## Stra6l (Stimulated by retinoic acid gene 6 protein-like) in Mus musculus

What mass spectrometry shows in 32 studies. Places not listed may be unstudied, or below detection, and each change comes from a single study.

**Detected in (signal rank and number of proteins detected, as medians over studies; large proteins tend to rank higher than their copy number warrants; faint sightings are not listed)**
* hepatocytes | no. 3100 of 7100 (2 studies, 3000 to 3200)
* liver | no. 3600 of 6300 (30 studies, middle half 3000 to 4200)
* brain | no. 5700 of 11000 (1 study)
* kidney | no. 6200 of 11000 (1 study)

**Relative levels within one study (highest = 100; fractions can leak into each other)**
* liver 100, brain 48, kidney 33

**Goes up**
* hepatocyte Tsc1 knockout vs wild type, in livers of adult female mice after 24 h fasting: 1.4× (n=4)
* C26 tumour-bearing cachexia vs PBS control, both vehicle-treated, in liver of adult male CD2F1 mice: 1.6× (n=4)

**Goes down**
* CDAHFD vs regular chow, in liver of mice: 1.6× (n=6)

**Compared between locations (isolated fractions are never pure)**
* kidney vs brain, in Mus musculus: 1.5× lower (n=2)
* liver vs brain, in Mus musculus: 9.1× higher (n=2)
* liver vs brain, in Mus musculus: 2.1× higher (n=2)